== Arabidopsis thaliana PAP24, Probable inactive purple acid phosphatase 24 ==

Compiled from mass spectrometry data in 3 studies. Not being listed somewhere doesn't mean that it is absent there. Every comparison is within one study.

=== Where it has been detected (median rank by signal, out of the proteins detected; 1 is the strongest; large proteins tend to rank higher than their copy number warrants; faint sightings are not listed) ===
mature pollen  rank 170 of 3700 (1 study)
cultured cells  rank 1400 of 3500 (1 study)

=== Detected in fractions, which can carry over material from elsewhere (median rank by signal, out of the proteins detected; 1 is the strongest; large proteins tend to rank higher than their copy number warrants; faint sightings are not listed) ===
inflorescence, nuclei-enriched extract  rank 700 of 3200 (1 study)

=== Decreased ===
Arabidopsis thaliana suspension cell cultures | phosphate vs phosphate-starved | 2.5-fold (n=4)
Arabidopsis thaliana suspension cell cultures | phosphate vs phosphite | 2-fold (n=4)